Macaca fascicularis Lymphocyte antigen 6 complex locus H protein (LY6H) [A0A2K5WQ84]

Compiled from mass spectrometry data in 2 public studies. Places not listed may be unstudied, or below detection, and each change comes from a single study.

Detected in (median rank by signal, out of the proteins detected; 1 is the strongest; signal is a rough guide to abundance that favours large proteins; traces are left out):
cerebral cortex [#710 of 5300 (1 study)]
spinal cord [#930 of 5200 (1 study)]

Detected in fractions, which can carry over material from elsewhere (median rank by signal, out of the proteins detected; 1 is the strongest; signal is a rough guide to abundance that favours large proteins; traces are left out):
cerebral cortex, synaptosomes [#740 of 7900 (1 study)]